## Saccharomyces cerevisiae Cytochrome B pre-mRNA-processing protein 6 (CBP6)

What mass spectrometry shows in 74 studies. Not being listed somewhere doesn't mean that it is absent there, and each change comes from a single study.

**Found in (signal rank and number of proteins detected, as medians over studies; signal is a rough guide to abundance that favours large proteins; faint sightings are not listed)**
cultured cells	rank 1500 of 3400 (59 studies, middle half 1000 to 1900)
meiotic cells	rank 1400 of 2600 (1 study)
colonies	rank 1700 of 2500 (1 study)

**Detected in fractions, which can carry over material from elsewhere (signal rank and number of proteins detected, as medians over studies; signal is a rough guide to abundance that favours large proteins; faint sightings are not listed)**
cultured cells, mitochondria	rank 240 of 2700 (6 studies, 130 to 350)
cultured cells, nucleus	rank 320 of 3300 (1 study)
cultured cells, vacuolar membrane	rank 650 of 2600 (1 study)
cultured cells, 3,000 g pellet	rank 850 of 3900 (1 study)
cultured cells, 1,000 g pellet	rank 1100 of 3900 (1 study)

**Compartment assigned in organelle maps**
mitochondrion	yeast cells

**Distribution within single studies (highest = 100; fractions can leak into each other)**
fractions of cultured cells: ER membranes, Rtn1 immunoisolation 100, carbonate-washed membranes 83, crude membranes 45, whole 32
fractions of cultured cells: 3,000 g pellet 100, 1,000 g pellet 66, 6,000 g pellet 22

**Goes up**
Saccharomyces cerevisiae cells; ethanol vs glucose as carbon source, wild type: 3.1x (n=4)
whole cells of Saccharomyces cerevisiae strain BY4741; oleate vs glucose as carbon source: 1.5x (n=4)

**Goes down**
Saccharomyces cerevisiae cells; 2 h recovery vs YPE growth, wild type: 1.5x (n=3)
clarified lysate of Saccharomyces cerevisiae BY4742 cells from log-phase culture; desiccated and rehydrated soluble fraction vs total lysate: 1.5x (n=3)
whole-cell homogenate of Saccharomyces cerevisiae (strain SSY122) cells grown in SCD medium; 8 mM DTT (2 h) vs untreated: 1.5x (n=3)
haploid Saccharomyces cerevisiae cells grown in SCD medium; prior heat shock vs no heat shock, 1 h glucose starvation with antimycin A: 1.6x (n=4)

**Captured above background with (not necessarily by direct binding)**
cobalt-affinity pull-downs from UV-irradiated Saccharomyces cerevisiae W303 cells; His-Hsc82 pull-down vs untagged strain pull-down: quantified only in His-Hsc82 WT (n=3)
Psd1-His containing complexes from mitochondria of Saccharomyces cerevisiae; Psd1-His vs untagged wild type: 2.2x (n=4)

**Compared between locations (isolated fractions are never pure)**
Saccharomyces cerevisiae cells expressing Elo3 bait grown in SCD complete medium; Elo3-isolated ER membranes vs whole cell lysate: 3.1x higher (n=3)
Saccharomyces cerevisiae cells expressing Rtn1 bait grown in SCD complete medium; Rtn1-isolated ER membranes vs whole cell lysate: 3.6x higher (n=3)

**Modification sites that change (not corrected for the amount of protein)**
S74 phosphorylation (P07253): Saccharomyces cerevisiae wild-type cells grown in synthetic dextrose complete medium; nitrogen starvation vs exponential growth, wild type: 2.2x lower (n=6)